Bos taurus DYNC1LI2 (Dynein light intermediate chain)

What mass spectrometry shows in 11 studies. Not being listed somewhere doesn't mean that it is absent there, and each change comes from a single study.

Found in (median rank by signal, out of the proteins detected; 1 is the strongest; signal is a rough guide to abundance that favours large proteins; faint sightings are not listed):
myoblasts; #490 of 4800 (1 study)
MDBK cells (Bos taurus with Caprine alphaherpesvirus 1); #710 of 3100 (1 study)
arcuate nucleus; #890 of 4300 (1 study)
cerebral cortex; #480 of 1200 (1 study)
MDBK cells; #770 of 3100 (1 study)
anterior pituitary; #980 of 3800 (1 study)
testis; #1300 of 4400 (1 study)
cumulus cells; #1100 of 2100 (1 study)
corpus luteum; #1100 of 1700 (1 study)
kidney; #2000 of 5200 (1 study)
granulosa cells; #1800 of 4100 (1 study)
rumen epithelium; #1600 of 3000 (1 study)

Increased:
primary bovine myoblast lines derived from skeletal muscle and expanded in culture; conventional differentiation medium vs undifferentiated myoblasts in myoblast medium: 1.5× (n=2)